# Atox1, Copper transport protein ATOX1 in Mus musculus (entries 1 to 224 of 449)

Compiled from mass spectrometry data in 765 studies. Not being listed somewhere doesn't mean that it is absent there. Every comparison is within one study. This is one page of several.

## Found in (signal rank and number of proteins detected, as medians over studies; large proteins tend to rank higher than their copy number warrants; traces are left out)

- splenic red pulp macrophages: rank 93 of 6400 (1 study)
- oocytes and preimplantation embryos: rank 65 of 2600 (1 study)
- Renca cells: rank 50 of 920 (1 study)
- mini-oocytes: rank 160 of 6000 (1 study)
- urine: rank 60 of 600 (6 studies, 11 to 140)
- bone marrow-derived macrophages (Mus musculus with Mycobacterium avium): rank 130 of 2100 (1 study)
- Hoxb8-derived macrophages: rank 210 of 5100 (2 studies, 160 to 260)
- small cell lung cancer cells: rank 220 of 5700 (1 study)
- Hepa 1-6 cells: rank 230 of 6100 (2 studies, 210 to 250)
- pelvis: rank 250 of 6100 (1 study)
- forearm bone: rank 260 of 6400 (1 study)
- gonadal adipose tissue: rank 270 of 6400 (1 study)
- gonadal white adipocytes: rank 290 of 7600 (1 study)
- microglia: rank 270 of 6000 (9 studies, middle half 230 to 1100)
- renal proximal tubule cells: rank 160 of 2000 (1 study)
- pancreatic cancer cells: rank 300 of 7100 (1 study)
- prostate: rank 200 of 3100 (2 studies, 160 to 220)
- 3T3-L1 adipocytes: rank 200 of 3000 (1 study)
- iKras PDAC cells: rank 260 of 5100 (1 study)
- full-grown oocytes: rank 210 of 3200 (2 studies, 180 to 240)
- pluripotent stem cells: rank 330 of 7000 (1 study)
- peritoneal macrophages: rank 330 of 6800 (1 study)
- cochlea: rank 150 of 1300 (1 study)
- femur: rank 270 of 3700 (2 studies, 200 to 330)
- mast cells: rank 360 of 6600 (1 study)
- intestine: rank 390 of 7600 (3 studies, 110 to 1200)
- bEnd.3 cells: rank 330 of 5300 (2 studies, 240 to 420)
- subcutaneous white adipose tissue: rank 360 of 6100 (3 studies, 230 to 570)
- epididymal white adipose tissue: rank 320 of 4800 (5 studies, 250 to 2800)
- AML12 cells: rank 310 of 4100 (3 studies, 280 to 670)
- macrophages: rank 360 of 5500 (2 studies, 240 to 480)
- brain endothelial cells: rank 320 of 3700 (6 studies, 170 to 1500)
- E0771 cells: rank 420 of 6000 (1 study)
- stomach: rank 480 of 7700 (3 studies, 390 to 650)
- embryonic cerebral cortex: rank 440 of 6200 (2 studies, 220 to 650)
- large intestine: rank 500 of 7300 (1 study)
- calvarial osteoblasts: rank 420 of 4800 (1 study)
- MII oocytes: rank 300 of 2300 (3 studies, 260 to 2300)
- left atrium: rank 470 of 5500 (1 study)
- kidney tubules: rank 500 of 6100 (2 studies, 470 to 540)
- pericytes: rank 460 of 5000 (1 study)
- cortico-hippocampal neurons: rank 410 of 3800 (1 study)
- spleen: rank 530 of 6300 (12 studies, middle half 290 to 710)
- GT1-7 cells: rank 410 of 3700 (1 study)
- BMA3.1A7 cells: rank 510 of 5500 (1 study)
- NCU10K cells: rank 420 of 3600 (1 study)
- monocytic MDSCs: rank 300 of 1900 (1 study)
- kidney glomerulus: rank 680 of 8800 (1 study)
- saliva: rank 380 of 2700 (1 study)
- thymus: rank 650 of 7800 (3 studies, 430 to 960)
- round spermatids: rank 590 of 6100 (2 studies, 420 to 750)
- bone marrow-derived macrophages: rank 450 of 3600 (13 studies, middle half 260 to 640)
- AML cells: rank 560 of 5600 (1 study)
- immortalized bone marrow-derived macrophages: rank 500 of 4400 (5 studies, 140 to 1600)
- BV-2 cells: rank 590 of 6000 (5 studies, 260 to 1600)
- ovary: rank 640 of 6900 (2 studies, 590 to 690)
- MPC3 cells: rank 390 of 2500 (1 study)
- Hoxb8-derived neutrophils: rank 480 of 3900 (1 study)
- Hoxb8 progenitor cells: rank 540 of 4800 (1 study)
- calvaria: rank 530 of 4600 (1 study)
- cortex: rank 510 of 4200 (3 studies, 450 to 1000)
- Pfa1 cells: rank 500 of 4100 (1 study)
- bone marrow inflammatory monocytes: rank 660 of 6700 (1 study)
- IMG microglial cells: rank 720 of 7700 (2 studies, 380 to 1100)
- blastocyst: rank 540 of 4300 (2 studies, 320 to 760)
- bone marrow-derived dendritic cells: rank 450 of 2900 (2 studies, 100 to 790)
- testis: rank 570 of 4800 (10 studies, middle half 400 to 1400)
- peritoneal mast cells: rank 570 of 4700 (1 study)
- somatosensory cortex: rank 130 of 250 (1 study)
- marginal zone B cells: rank 580 of 4900 (1 study)
- splenic marginal zone B cells: rank 590 of 4900 (1 study)
- neural stem cells: rank 500 of 3600 (2 studies, 300 to 700)
- astrocytes: rank 700 of 6800 (2 studies, 670 to 730)
- skeletal muscle: rank 480 of 3200 (14 studies, middle half 350 to 900)
- neuroblastoma tumor: rank 780 of 8200 (2 studies, 600 to 960)
- cultured microglia: rank 720 of 7000 (1 study)
- seminal vesicle: rank 200 of 560 (1 study)
- pancreatic islets: rank 650 of 5500 (5 studies, 530 to 1100)
- small intestine: rank 720 of 6900 (1 study)
- tear fluid: rank 320 of 1300 (2 studies, 190 to 440)
- peritoneal exudate cells: rank 610 of 4700 (1 study)
- CGR8 cells: rank 680 of 6000 (1 study)
- MutuDC cells: rank 720 of 6400 (1 study)
- cerebellum: rank 510 of 3300 (10 studies, middle half 320 to 810)
- adipose tissue: rank 720 of 6500 (1 study)
- lung adenocarcinoma cells: rank 670 of 5500 (1 study)
- lung: rank 690 of 5700 (19 studies, middle half 430 to 1100)
- preMegE bone marrow progenitors: rank 610 of 4200 (1 study)
- neural progenitor cells: rank 460 of 2400 (3 studies, 300 to 730)
- left ventricle: rank 650 of 4700 (6 studies, 310 to 2500)
- kidney cortex: rank 400 of 1700 (2 studies, 400 to 410)
- CD4+ T cells: rank 760 of 6100 (7 studies, 170 to 3200)
- muscle stem cells: rank 750 of 5900 (2 studies, 680 to 820)
- cardiac outflow tract: rank 790 of 6200 (1 study)
- liver-recruited macrophages: rank 690 of 4600 (1 study)
- hematopoietic progenitor cells: rank 830 of 6600 (1 study)
- preCFU-E bone marrow progenitors: rank 690 of 4400 (1 study)
- brown adipose tissue: rank 700 of 4500 (8 studies, middle half 450 to 1000)
- skin: rank 550 of 2700 (3 studies, 200 to 620)
- right ventricle: rank 730 of 4800 (4 studies, 590 to 1600)
- spleen T cells: rank 610 of 3300 (1 study)
- liver: rank 740 of 4800 (89 studies, middle half 420 to 1100)
- leukemia stem cells: rank 830 of 6100 (2 studies, 530 to 1100)
- spinal cord: rank 620 of 3400 (4 studies, 230 to 1300)
- RAW264.7 cells: rank 660 of 3800 (6 studies, 310 to 900)
- sciatic nerve: rank 860 of 6400 (5 studies, 460 to 1500)
- small mesenteric artery: rank 360 of 1100 (1 study)
- splenic CD4+ T cells: rank 450 of 1700 (1 study)
- hematopoietic stem cells: rank 780 of 5100 (2 studies, 730 to 840)
- C2C12 myotubes: rank 680 of 3800 (3 studies, 280 to 2500)
- Paneth cells (Mus musculus with Salmonella enterica): rank 760 of 4600 (1 study)
- Paneth cells: rank 780 of 4600 (1 study)
- MIN6 cells: rank 1100 of 8300 (1 study)
- mammary tumor cells: rank 620 of 2800 (2 studies, 250 to 990)
- embryonic stem cells: rank 830 of 4900 (24 studies, middle half 410 to 1400)
- C2C12 cells: rank 920 of 6100 (2 studies, 500 to 1400)
- oocytes: rank 630 of 2800 (6 studies, 94 to 2200)
- Ba/F3 cells: rank 860 of 4900 (3 studies, 620 to 880)
- cornea: rank 370 of 880 (1 study)
- aorta: rank 660 of 2800 (6 studies, 270 to 900)
- peripheral nerve: rank 680 of 2900 (1 study)
- dorsal root ganglion: rank 1200 of 8800 (2 studies, 930 to 1400)
- 2-cell embryo: rank 540 of 1800 (2 studies, 240 to 840)
- osteoclasts: rank 740 of 3400 (1 study)
- CD8+ T cells: rank 1000 of 6500 (12 studies, middle half 490 to 1600)
- blood plasma: rank 450 of 1200 (4 studies, 340 to 510)
- pancreatic epithelial cells: rank 950 of 5400 (1 study)
- heart left ventricle: rank 700 of 2900 (5 studies, 660 to 2400)
- bone marrow: rank 680 of 2600 (5 studies, 170 to 1300)
- hypothalamus: rank 790 of 3600 (8 studies, middle half 580 to 1000)
- kidney: rank 920 of 4800 (28 studies, middle half 510 to 1000)
- RIL-175 cells: rank 580 of 1900 (1 study)
- jejunum: rank 980 of 5400 (3 studies, 900 to 3100)
- cecum: rank 870 of 4200 (1 study)
- forebrain: rank 930 of 4700 (2 studies, 460 to 1400)
- skin fibroblasts: rank 1000 of 5400 (1 study)
- cerebrospinal fluid: rank 590 of 1800 (5 studies, 380 to 1000)
- quadriceps muscle: rank 760 of 3100 (3 studies, 510 to 1000)
- inhibitory forebrain neurons: rank 850 of 3800 (1 study)
- cornea (Mus musculus with Homo sapiens): rank 400 of 830 (1 study)
- rectus femoris muscle: rank 730 of 2700 (1 study)
- blood progenitor cells: rank 1300 of 8300 (1 study)
- sublingual gland: rank 880 of 3900 (1 study)
- pancreatic ductal adenocarcinoma xenograft (Homo sapiens with Mus musculus): rank 750 of 2800 (1 study)
- mammary xenograft tumor (Homo sapiens with Mus musculus): rank 1300 of 8100 (1 study)
- 1-cell embryo: rank 640 of 2000 (2 studies, 230 to 1000)
- glomerulus: rank 930 of 4200 (5 studies, 240 to 2200)
- granulosa cells: rank 820 of 3200 (1 study)
- middle cerebral artery: rank 470 of 1100 (1 study)
- C2C12 myoblasts: rank 600 of 1700 (1 study)
- colon: rank 830 of 3300 (12 studies, middle half 610 to 980)
- mIMCD-3 cells: rank 1000 of 5100 (2 studies, 590 to 1500)
- J774A.1 cells: rank 1200 of 5900 (1 study)
- bone marrow-derived dendritic cells (Mus musculus with Murine coronavirus): rank 760 of 2600 (1 study)
- MEF cells: rank 1100 of 5100 (1 study)
- soleus muscle: rank 790 of 2700 (7 studies, 130 to 2100)
- gastrocnemius muscle: rank 840 of 3100 (6 studies, 430 to 1200)
- cortical cultures (Mus musculus with Human alphaherpesvirus 1): rank 980 of 4100 (1 study)
- brain: rank 1100 of 5200 (40 studies, middle half 820 to 1900)
- suprachiasmatic nucleus: rank 600 of 1500 (1 study)
- tendon: rank 740 of 2300 (1 study)
- B16-F10 cells: rank 1300 of 7400 (1 study)
- hepatoma cells: rank 1400 of 8600 (1 study)
- blood basophils: rank 950 of 3700 (1 study)
- cytotoxic T cells: rank 1300 of 6600 (5 studies, 820 to 2600)
- cerebral cortex: rank 1100 of 5000 (13 studies, middle half 870 to 1800)
- colonic mucus: rank 610 of 1500 (1 study)
- activated T cells: rank 750 of 2300 (1 study)
- Y1 cells: rank 920 of 3400 (1 study)
- cortical neurons: rank 1100 of 5200 (8 studies, middle half 860 to 1700)
- reticulocytes: rank 700 of 1900 (1 study)
- lineage-negative bone marrow cells: rank 1000 of 4000 (1 study)
- intestinal dendritic cells: rank 390 of 580 (1 study)
- glomeruli: rank 1600 of 9700 (1 study)
- natural killer cells: rank 1100 of 4600 (2 studies, 430 to 1800)
- LM3 cells: rank 1200 of 5800 (1 study)
- muscle-tendon junction: rank 950 of 3400 (1 study)
- heart: rank 960 of 3400 (33 studies, middle half 470 to 1200)
- lens: rank 920 of 3100 (2 studies, 740 to 1100)
- bone marrow pro/pre-B cells: rank 1100 of 4200 (1 study)
- cultured hippocampal neurons: rank 1100 of 4400 (1 study)
- frontal cortex: rank 890 of 2800 (2 studies, 680 to 1100)
- hippocampus: rank 1100 of 4400 (34 studies, middle half 680 to 1800)
- pancreatic beta cells: rank 890 of 2700 (2 studies, 490 to 1300)
- cortical cultures: rank 1100 of 4200 (1 study)
- neural retina: rank 1400 of 6200 (2 studies, 1300 to 1400)
- T cells: rank 1200 of 5100 (4 studies, 760 to 1700)
- NIH-3T3 cells: rank 1100 of 4300 (9 studies, middle half 430 to 1500)
- RAW264.7 cells (Mus musculus with Streptococcus suis): rank 920 of 2800 (1 study)
- embryonic fibroblasts: rank 1200 of 4700 (23 studies, middle half 700 to 2100)
- pancreatic cancer organoids: rank 1300 of 5100 (1 study)
- abscess interface (Mus musculus with Staphylococcus aureus): rank 830 of 2200 (1 study)
- LSK hematopoietic stem and progenitor cells: rank 700 of 1500 (1 study)
- primary myoblasts: rank 1300 of 5000 (2 studies, 560 to 2000)
- hippocampal neurons: rank 1600 of 8000 (1 study)
- preosteoclasts: rank 1300 of 5600 (1 study)
- hepatocytes: rank 1300 of 5300 (4 studies, 89 to 3300)
- mixed forebrain culture: rank 1100 of 3300 (1 study)
- retina: rank 1200 of 4500 (10 studies, middle half 960 to 1900)
- synovial fluid: rank 820 of 2000 (1 study)
- intestinal organoids: rank 1300 of 4600 (3 studies, 690 to 2000)
- striatum: rank 1300 of 4600 (6 studies, 870 to 3700)
- fetal liver HSPCs: rank 1200 of 3800 (1 study)
- right atrium: rank 1400 of 5500 (2 studies, 480 to 2400)
- Neuro-2a cells: rank 1400 of 5200 (4 studies, 1000 to 2900)
- neocortex: rank 1400 of 5100 (1 study)
- intestinal crypts: rank 1200 of 3800 (2 studies, 410 to 2000)
- 4-cell embryo: rank 900 of 2000 (3 studies, 230 to 2500)
- cortical GFP-negative cells: rank 1100 of 3200 (1 study)
- motor cortex: rank 910 of 2100 (1 study)
- nucleus accumbens: rank 870 of 1900 (3 studies, 750 to 3600)
- bronchoalveolar lavage fluid: rank 660 of 1100 (3 studies, 190 to 1400)
- ventral mesencephalon: rank 790 of 1500 (1 study)
- activated splenocytes: rank 1500 of 5000 (1 study)
- extensor digitorum longus muscle: rank 1200 of 3400 (2 studies, 1000 to 1400)
- caudate putamen: rank 800 of 1500 (1 study)
- hippocampal CA pyramidal cell layer: rank 1300 of 3800 (1 study)
- tibialis anterior muscle: rank 920 of 1900 (4 studies, 450 to 2000)
- forepaw: rank 1300 of 3500 (1 study)
- kidney abscess (Mus musculus with Staphylococcus aureus): rank 980 of 2100 (1 study)
- submandibular gland: rank 1300 of 3900 (1 study)
- medial forebrain bundle: rank 830 of 1500 (1 study)
- paw skin: rank 1800 of 6900 (2 studies, 1500 to 2100)
- muscle: rank 1300 of 3500 (2 studies)